== ARPC5L – Actin-related protein 2/3 complex subunit 5 in Gallus gallus [F1P1S6] ==

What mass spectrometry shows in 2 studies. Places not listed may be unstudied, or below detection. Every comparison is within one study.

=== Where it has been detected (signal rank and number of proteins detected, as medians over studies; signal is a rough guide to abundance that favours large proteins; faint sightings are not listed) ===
chondrogenic micromass culture: #2200 of 5900 (1 study)
liver: #3100 of 5300 (1 study)

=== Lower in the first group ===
chondrogenic micromass cultures from chicken embryonic limb bud chondroprogenitor cells | day 6 vs day 1 of chondrogenic culture | 1.8x (n=3)